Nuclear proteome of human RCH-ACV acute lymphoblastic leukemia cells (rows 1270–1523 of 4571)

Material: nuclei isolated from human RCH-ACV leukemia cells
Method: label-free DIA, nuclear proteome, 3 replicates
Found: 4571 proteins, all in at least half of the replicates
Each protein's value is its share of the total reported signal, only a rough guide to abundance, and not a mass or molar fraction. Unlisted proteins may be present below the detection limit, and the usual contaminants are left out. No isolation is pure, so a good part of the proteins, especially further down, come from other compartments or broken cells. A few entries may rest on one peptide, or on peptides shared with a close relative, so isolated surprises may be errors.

Rank	Gene	Protein	Abundance (ppm)	Seen in
1270	SPAST	Spastin	100	3/3
1271	KAT8	Histone acetyltransferase KAT8	100	3/3
1272	MED1	Mediator of RNA polymerase II transcription subunit 1	100	3/3
1273	PGD	6-phosphogluconate dehydrogenase, decarboxylating	100	3/3
1274	NUMB	Protein numb homolog	99	3/3
1275	NDUFAF1	Complex I intermediate-associated protein 30, mitochondrial	99	3/3
1276	LGALS9	Galectin-9	99	3/3
1277	NUDT16L1	Tudor-interacting repair regulator protein	99	3/3
1278	AP1B1	AP-1 complex subunit beta-1	99	3/3
1279	TAF3	Transcription initiation factor TFIID subunit 3	99	3/3
1280	LSM12	Protein LSM12	99	3/3
1281	LENG8	Leukocyte receptor cluster member 8	99	3/3
1282	FNBP4	Formin-binding protein 4	99	3/3
1283	PRRC2C	Protein PRRC2C	99	3/3
1284	MCU	Calcium uniporter protein, mitochondrial	99	3/3
1285	SMG9	Nonsense-mediated mRNA decay factor SMG9	99	3/3
1286	MT-ATP8	ATP synthase F(0) complex subunit 8	98	2/3
1287	UBQLN4	Ubiquilin-4	98	3/3
1288	MRPS31	Small ribosomal subunit protein mS31	98	3/3
1289	SRSF2	Serine/arginine-rich splicing factor 2	98	3/3
1290	DLD	Dihydrolipoyl dehydrogenase, mitochondrial	98	3/3
1291	MED20	Mediator of RNA polymerase II transcription subunit 20	98	3/3
1292	EHMT1	Histone-lysine N-methyltransferase EHMT1	98	3/3
1293	ZMYM2	Zinc finger MYM-type protein 2	98	3/3
1294	SLC16A1	Monocarboxylate transporter 1	98	3/3
1295	RFX1	MHC class II regulatory factor RFX1	98	3/3
1296	GSK3A	Glycogen synthase kinase-3 alpha	98	3/3
1297	AP1M1	AP-1 complex subunit mu-1	98	3/3
1298	CHEK1	Serine/threonine-protein kinase Chk1	97	3/3
1299	CHD1	Chromodomain-helicase-DNA-binding protein 1	97	3/3
1300	TUBG1	Tubulin gamma-1 chain	97	3/3
1301	MRPL49	Large ribosomal subunit protein mL49	97	3/3
1302	DHX8	ATP-dependent RNA helicase DHX8	97	3/3
1303	PALM	Paralemmin-1	97	3/3
1304	ADAM10	Disintegrin and metalloproteinase domain-containing protein 10	97	3/3
1305	SMARCAL1	SWI/SNF-related matrix-associated actin-dependent regulator of chromatin subfamily A-like protein 1	97	3/3
1306	IARS1	Isoleucine--tRNA ligase, cytoplasmic	97	3/3
1307	CRIP2	Cysteine-rich protein 2	97	3/3
1308	AP2B1	AP-2 complex subunit beta	96	3/3
1309	CEP135	Centrosomal protein of 135 kDa	96	3/3
1310	LSM4	U6 snRNA-associated Sm-like protein LSm4	96	3/3
1311	ATP6V1A	V-type proton ATPase catalytic subunit A	96	3/3
1312	CCNB1	G2/mitotic-specific cyclin-B1	96	3/3
1313	FAM162A	Protein FAM162A	95	3/3
1314	NOC4L	Nucleolar complex protein 4 homolog	95	3/3
1315	RALGAPB	Ral GTPase-activating protein subunit beta	95	3/3
1316	POLR2C	DNA-directed RNA polymerase II subunit RPB3	95	3/3
1317	EXOSC9	Exosome complex component RRP45	95	3/3
1318	UHRF2	E3 ubiquitin-protein ligase UHRF2	95	3/3
1319	LMAN2	Vesicular integral-membrane protein VIP36	95	3/3
1320	GNPNAT1	Glucosamine 6-phosphate N-acetyltransferase	95	3/3
1321	CPNE2	Copine-2	95	3/3
1322	NTPCR	Cancer-related nucleoside-triphosphatase	94	3/3
1323	USP22	Ubiquitin carboxyl-terminal hydrolase 22	94	3/3
1324	PLCB3	1-phosphatidylinositol 4,5-bisphosphate phosphodiesterase beta-3	94	3/3
1325	C15orf40	UPF0235 protein C15orf40	94	2/3
1326	CSNK1A1	Casein kinase I isoform alpha	94	3/3
1327	TMEM43	Transmembrane protein 43	94	3/3
1328	PIAS4	E3 SUMO-protein ligase PIAS4	94	3/3
1329	HSPA4	Heat shock 70 kDa protein 4	94	3/3
1330	UTP4	U3 small nucleolar RNA-associated protein 4 homolog	94	3/3
1331	ADRM1	Proteasomal ubiquitin receptor ADRM1	94	3/3
1332	SEC11A	Signal peptidase complex catalytic subunit SEC11A	94	3/3
1333	NOP58	Nucleolar protein 58	94	3/3
1334	PGK1	Phosphoglycerate kinase 1	94	3/3
1335	ZNF598	E3 ubiquitin-protein ligase ZNF598	93	3/3
1336	YTHDC1	YTH domain-containing protein 1	93	3/3
1337	KLHDC4	Kelch domain-containing protein 4	93	3/3
1338	ARMC1	Armadillo repeat-containing protein 1	93	3/3
1339	PDLIM1	PDZ and LIM domain protein 1	93	3/3
1340	CASKIN2	Caskin-2	93	3/3
1341	PPIL1	Peptidyl-prolyl cis-trans isomerase-like 1	93	3/3
1342	RPS2	Small ribosomal subunit protein uS5	93	3/3
1343	NUP188	Nucleoporin NUP188	92	3/3
1344	NRM	Nurim	92	3/3
1345	MGST2	Microsomal glutathione S-transferase 2	92	3/3
1346	RAB5A	Ras-related protein Rab-5A	92	3/3
1347	CLPB	Mitochondrial disaggregase	92	3/3
1348	EPB41	Protein 4.1	92	3/3
1349	POLR1B	DNA-directed RNA polymerase I subunit RPA2	92	3/3
1350	CRIPT	Cysteine-rich PDZ-binding protein	92	3/3
1351	GABPA	GA-binding protein alpha chain	92	3/3
1352	NBN	Nibrin	92	3/3
1353	ZNF148	Zinc finger protein 148	92	3/3
1354	MRPS15	Small ribosomal subunit protein uS15m	92	3/3
1355	KIF20A	Kinesin-like protein KIF20A	92	3/3
1356	THOC6	THO complex subunit 6	92	3/3
1357	LSM7	U6 snRNA-associated Sm-like protein LSm7	92	3/3
1358	EP300	Histone acetyltransferase p300	91	3/3
1359	SSB	Lupus La protein	91	3/3
1360	DHX30	ATP-dependent RNA helicase DHX30	91	3/3
1361	MOV10	Helicase MOV-10	91	3/3
1362	BAG2	BAG family molecular chaperone regulator 2	91	3/3
1363	CD2AP	CD2-associated protein	90	3/3
1364	EMG1	Ribosomal RNA small subunit methyltransferase NEP1	90	3/3
1365	GPX1	Glutathione peroxidase 1	90	3/3
1366	MRPL39	Large ribosomal subunit protein mL39	90	3/3
1367	DNMT3A	DNA (cytosine-5)-methyltransferase 3A	90	3/3
1368	ORC6	Origin recognition complex subunit 6	90	3/3
1369	KANSL1	KAT8 regulatory NSL complex subunit 1	90	3/3
1370	ZNF687	Zinc finger protein 687	90	3/3
1371	CDK12	Cyclin-dependent kinase 12	90	3/3
1372	NFATC1	Nuclear factor of activated T-cells, cytoplasmic 1	89	3/3
1373	TIMM17B	Mitochondrial import inner membrane translocase subunit Tim17-B	89	3/3
1374	ARHGEF12	Rho guanine nucleotide exchange factor 12	89	3/3
1375	NXF1	Nuclear RNA export factor 1	89	3/3
1376	RBM45	RNA-binding protein 45	89	3/3
1377	MRRF	Ribosome-recycling factor, mitochondrial	89	3/3
1378	RSU1	Ras suppressor protein 1	89	3/3
1379	POLR2L	DNA-directed RNA polymerases I, II, and III subunit RPABC5	89	2/3
1380	RNMT	mRNA cap guanine-N(7) methyltransferase	89	3/3
1381	IWS1	Protein IWS1 homolog	89	3/3
1382	SP140L	Nuclear body protein SP140-like protein	89	3/3
1383	CNOT9	CCR4-NOT transcription complex subunit 9	89	3/3
1384	MT-ND1	NADH-ubiquinone oxidoreductase chain 1	88	3/3
1385	MAP7D3	MAP7 domain-containing protein 3	88	3/3
1386	WDHD1	WD repeat and HMG-box DNA-binding protein 1	88	3/3
1387	WDR77	Methylosome protein WDR77	88	3/3
1388	PSMA6	Proteasome subunit alpha type-6	88	3/3
1389	THOC5	THO complex subunit 5	88	3/3
1390	MRPL45	Large ribosomal subunit protein mL45	88	3/3
1391	ZMYM4	Zinc finger MYM-type protein 4	88	3/3
1392	PAPOLG	Poly(A) polymerase gamma	88	3/3
1393	SEPHS1	Selenide, water dikinase 1	88	3/3
1394	DDX24	ATP-dependent RNA helicase DDX24	88	3/3
1395	MYLK	Myosin light chain kinase, smooth muscle	88	3/3
1396	TMEM160	Transmembrane protein 160	88	3/3
1397	NECAP2	Adaptin ear-binding coat-associated protein 2	87	3/3
1398	KDM3A	Lysine-specific demethylase 3A	87	3/3
1399	GLIPR2	Golgi-associated plant pathogenesis-related protein 1	87	3/3
1400	EEF1A2	Elongation factor 1-alpha 2	87	3/3
1401	L3MBTL3	Lethal(3)malignant brain tumor-like protein 3	87	3/3
1402	ISY1	Pre-mRNA-splicing factor ISY1 homolog	87	3/3
1403	NKRF	NF-kappa-B-repressing factor	87	3/3
1404	BCL6	B-cell lymphoma 6 protein	87	3/3
1405	RPS3A	Small ribosomal subunit protein eS1	87	3/3
1406	CLASP1	CLIP-associating protein 1	87	3/3
1407	FBXO28	F-box only protein 28	87	3/3
1408	HBS1L	HBS1-like protein	87	3/3
1409	ACTN4	Alpha-actinin-4	87	3/3
1410	RPS9	Small ribosomal subunit protein uS4	87	3/3
1411	CNN3	Calponin-3	87	3/3
1412	SLC25A22	Mitochondrial glutamate carrier 1	87	3/3
1413	ARL6IP4	ADP-ribosylation factor-like protein 6-interacting protein 4	87	3/3
1414	GNAI3	Guanine nucleotide-binding protein G(i) subunit alpha-3	87	3/3
1415	CYFIP1	Cytoplasmic FMR1-interacting protein 1	86	3/3
1416	CMSS1	Protein CMSS1	86	3/3
1417	PPIF	Peptidyl-prolyl cis-trans isomerase F, mitochondrial	86	3/3
1418	SEC23B	Protein transport protein Sec23B	86	3/3
1419	POLR1E	DNA-directed RNA polymerase I subunit RPA49	86	3/3
1420	SNTB2	Beta-2-syntrophin	86	3/3
1421	L3MBTL2	Lethal(3)malignant brain tumor-like protein 2	86	3/3
1422	PRCC	Proline-rich protein PRCC	86	3/3
1423	CXXC1	CXXC-type zinc finger protein 1	86	3/3
1424	RBM4B	RNA-binding protein 4B	86	3/3
1425	METAP2	Methionine aminopeptidase 2	86	3/3
1426	LCP1	Plastin-2	86	3/3
1427	CMAS	N-acylneuraminate cytidylyltransferase	86	3/3
1428	ELOB	Elongin-B	86	3/3
1429	MSH2	DNA mismatch repair protein Msh2	85	3/3
1430	NFYA	Nuclear transcription factor Y subunit alpha	85	3/3
1431	JMJD1C	Probable JmjC domain-containing histone demethylation protein 2C	85	3/3
1432	DLG3	Disks large homolog 3	85	3/3
1433	DPYSL2	Dihydropyrimidinase-related protein 2	85	3/3
1434	CMC2	COX assembly mitochondrial protein 2 homolog	85	3/3
1435	CCDC86	Coiled-coil domain-containing protein 86	85	3/3
1436	RALA	Ras-related protein Ral-A	85	3/3
1437	MEF2D	Myocyte-specific enhancer factor 2D	85	3/3
1438	TPI1	Triosephosphate isomerase	85	3/3
1439	GAK	Cyclin-G-associated kinase	85	3/3
1440	RBM4	RNA-binding protein 4	85	3/3
1441	TBL3	Transducin beta-like protein 3	85	3/3
1442	MRPL48	Large ribosomal subunit protein mL48	85	3/3
1443	VPS13D	Intermembrane lipid transfer protein VPS13D	85	3/3
1444	ZC3H13	Zinc finger CCCH domain-containing protein 13	85	3/3
1445	GMNN	Geminin	85	3/3
1446	NUF2	Kinetochore protein Nuf2	84	3/3
1447	TLK2	Serine/threonine-protein kinase tousled-like 2	84	3/3
1448	SDE2	Splicing regulator SDE2	84	3/3
1449	COPZ1	Coatomer subunit zeta-1	84	3/3
1450	MFF	Mitochondrial fission factor	84	3/3
1451	TIMM21	Mitochondrial import inner membrane translocase subunit Tim21	84	3/3
1452	HMGN5	High mobility group nucleosome-binding domain-containing protein 5	84	3/3
1453	POLR1D		84	3/3
1454	PTPN1	Tyrosine-protein phosphatase non-receptor type 1	84	3/3
1455	UBL5	Ubiquitin-like protein 5	84	3/3
1456	WAS	Actin nucleation-promoting factor WAS	84	3/3
1457	DDX20	Probable ATP-dependent RNA helicase DDX20	84	3/3
1458	SPINDOC	Spindlin interactor and repressor of chromatin-binding protein	84	3/3
1459	MRPL43	Large ribosomal subunit protein mL43	84	3/3
1460	INTS11	Integrator complex subunit 11	84	3/3
1461	FOXRED1	FAD-dependent oxidoreductase domain-containing protein 1	83	3/3
1462	PHRF1	PHD and RING finger domain-containing protein 1	83	3/3
1463	RREB1	Ras-responsive element-binding protein 1	83	3/3
1464	TCF12	Transcription factor 12	83	3/3
1465	COX15	Heme A synthase COX15	83	3/3
1466	FANCI	Fanconi anemia group I protein	83	3/3
1467	VPS18	Vacuolar protein sorting-associated protein 18 homolog	83	3/3
1468	AP1S1	AP-1 complex subunit sigma-1A	83	3/3
1469	EXOSC10	Exosome complex component 10	83	3/3
1470	EXOSC6	Exosome complex component MTR3	83	3/3
1471	CAPN1	Calpain-1 catalytic subunit	83	3/3
1472	PWWP3A	PWWP domain-containing DNA repair factor 3A	83	3/3
1473	ZNF22	Zinc finger protein 22	83	3/3
1474	POLG2	DNA polymerase subunit gamma-2	83	3/3
1475	MAP1B	Microtubule-associated protein 1B	83	3/3
1476	BRI3BP	BRI3-binding protein	83	3/3
1477	HSPB1	Heat shock protein beta-1	83	3/3
1478	CNOT3	CCR4-NOT transcription complex subunit 3	83	3/3
1479	GEMIN4	Gem-associated protein 4	82	3/3
1480	VPS26A	Vacuolar protein sorting-associated protein 26A	82	3/3
1481	ABCB7	Iron-sulfur clusters transporter ABCB7, mitochondrial	82	3/3
1482	WDR12	Ribosome biogenesis protein WDR12	82	3/3
1483	SHMT1	Serine hydroxymethyltransferase, cytosolic	82	3/3
1484	PIAS1	E3 SUMO-protein ligase PIAS1	82	3/3
1485	PAXIP1	PAX-interacting protein 1	82	3/3
1486	CCT6A	T-complex protein 1 subunit zeta	82	3/3
1487	DKC1	H/ACA ribonucleoprotein complex subunit DKC1	82	3/3
1488	RANBP1	Ran-specific GTPase-activating protein	82	3/3
1489	PAICS	Bifunctional phosphoribosylaminoimidazole carboxylase/phosphoribosylaminoimidazole succinocarboxamide synthetase	82	3/3
1490	PARP9	Protein mono-ADP-ribosyltransferase PARP9	82	3/3
1491	RPL31	Large ribosomal subunit protein eL31	82	3/3
1492	ORC2	Origin recognition complex subunit 2	82	3/3
1493	LIMD2	LIM domain-containing protein 2	82	3/3
1494	ZNF24	Zinc finger protein 24	82	3/3
1495	CPOX	Oxygen-dependent coproporphyrinogen-III oxidase, mitochondrial	82	3/3
1496	INTS6	Integrator complex subunit 6	82	3/3
1497	CDC42	Cell division control protein 42 homolog	82	3/3
1498	TSR1	Pre-rRNA-processing protein TSR1 homolog	82	3/3
1499	RPL27	Large ribosomal subunit protein eL27	82	3/3
1500	TUBGCP3	Gamma-tubulin complex component 3	82	3/3
1501	CHID1	Chitinase domain-containing protein 1	82	3/3
1502	GPATCH11	G patch domain-containing protein 11	81	3/3
1503	CLK3	Dual specificity protein kinase CLK3	81	3/3
1504	CNP	2',3'-cyclic-nucleotide 3'-phosphodiesterase	81	3/3
1505	MRPL58	Large ribosomal subunit protein mL62	81	3/3
1506	DYNLT1	Dynein light chain Tctex-type 1	81	3/3
1507	RPS12	Small ribosomal subunit protein eS12	81	3/3
1508	CRMP1	Dihydropyrimidinase-related protein 1	81	3/3
1509	CYB5B	Cytochrome b5 type B	81	3/3
1510	RPS6	Small ribosomal subunit protein eS6	81	3/3
1511	CCT5	T-complex protein 1 subunit epsilon	81	3/3
1512	ECSIT	Evolutionarily conserved signaling intermediate in Toll pathway, mitochondrial	81	3/3
1513	MAFG	Transcription factor MafG	80	3/3
1514	PFDN2	Prefoldin subunit 2	80	3/3
1515	HYOU1	Hypoxia up-regulated protein 1	80	3/3
1516	PEF1	Peflin	80	3/3
1517	PACSIN2	Protein kinase C and casein kinase substrate in neurons protein 2	80	3/3
1518	MTFP1	Mitochondrial fission process protein 1	80	3/3
1519	RAB21	Ras-related protein Rab-21	80	3/3
1520	PCID2	PCI domain-containing protein 2	80	3/3
1521	MRPS27	Small ribosomal subunit protein mS27	80	3/3
1522	SETDB1	Histone-lysine N-methyltransferase SETDB1	80	3/3
1523	MRPL50	Large ribosomal subunit protein mL50	80	3/3